Homo sapiens SLC6A20 Sodium- and chloride-dependent transporter XTRP3

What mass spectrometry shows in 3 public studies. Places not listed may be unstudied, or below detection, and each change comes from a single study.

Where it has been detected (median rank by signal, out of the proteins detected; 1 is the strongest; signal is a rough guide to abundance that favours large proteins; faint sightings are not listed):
SW1463 cells: rank 4700 of 8600 (1 study)

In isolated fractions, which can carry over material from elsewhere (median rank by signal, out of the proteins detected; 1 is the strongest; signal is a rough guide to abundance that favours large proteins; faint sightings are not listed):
amniotic fluid, extracellular vesicles: rank 150 of 3400 (1 study)
retinal pigment epithelium, mitochondria-enriched fraction: rank 860 of 4100 (1 study)